Title: FUM1, Fumarate hydratase 1, mitochondrial, Arabidopsis thaliana

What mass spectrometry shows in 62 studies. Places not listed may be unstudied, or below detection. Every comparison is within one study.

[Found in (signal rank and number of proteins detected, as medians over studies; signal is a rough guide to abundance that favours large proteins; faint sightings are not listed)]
- leaf epidermis (Arabidopsis thaliana with Fusarium graminearum) [no. 270 of 3600 (1 study)]
- cell suspension culture [no. 330 of 4800 (1 study)]
- leaf epidermis [no. 300 of 3700 (1 study)]
- mature pollen [no. 330 of 3700 (1 study)]
- root [no. 450 of 4800 (7 studies, 140 to 550)]
- cultured cells [no. 470 of 5100 (2 studies, 270 to 670)]
- embryo [no. 390 of 1900 (1 study)]
- leaf trichomes [no. 290 of 940 (1 study)]
- seedling [no. 660 of 3800 (16 studies, middle half 560 to 770)]
- shoot [no. 770 of 4400 (5 studies, 410 to 3300)]
- whole plant [no. 860 of 4800 (4 studies, 460 to 1100)]
- leaf [no. 720 of 2300 (16 studies, middle half 580 to 860)]
- seedling (Arabidopsis thaliana with Actinacidiphila cocklensis) [no. 740 of 2400 (1 study)]
- seedling (Arabidopsis thaliana with Actinacidiphila bryophytorum) [no. 860 of 2400 (1 study)]
- rosette [no. 1200 of 3100 (4 studies, 360 to 2500)]
- dry seed [no. 1100 of 2800 (1 study)]
- seed [no. 2000 of 7800 (1 study)]

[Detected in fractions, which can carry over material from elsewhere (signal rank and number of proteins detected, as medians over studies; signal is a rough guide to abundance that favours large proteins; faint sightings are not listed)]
- pollen, mitochondria [no. 29 of 880 (1 study)]
- hypocotyl, cytosol [no. 120 of 2900 (1 study)]
- chloroplasts [no. 260 of 3700 (1 study)]
- cotyledon, soluble fraction [no. 420 of 1800 (1 study)]
- leaf apoplast, apoplastic fluid [no. 490 of 1800 (1 study)]
- leaf apoplast, apoplastic fluid (Arabidopsis thaliana with Albugo laibachii) [no. 560 of 2000 (1 study)]
- leaf, cell wall [no. 680 of 2300 (1 study)]

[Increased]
- nitrogen starvation vs control with nitrogen — Arabidopsis thaliana Col-0 plants — 1.5-fold (n=4)

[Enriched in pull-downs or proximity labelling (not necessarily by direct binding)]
- IMTACT affinity-purified vs crude mitochondrial fraction, flower buds — mitochondria from flower buds of Arabidopsis thaliana expressing the IMTACT construct — 2.1-fold (n=4)
- MTF BirA mitochondrial pull-down vs wild-type control pull-down — streptavidin pull-downs of mitochondria from Arabidopsis thaliana root cell cultures — 2.7-fold (n=3)
- mRACE pull-down of MTF-labelled mitochondria vs wild-type negative control, root cultures — mRACE affinity purifications from Arabidopsis thaliana root cultures — 2.6-fold (n=3)
- Turbo-FMT pull-down vs Turbo-YFP pull-down — streptavidin pull-downs of biotinylated proteins from Arabidopsis thaliana seedlings — 6.3-fold (n=2)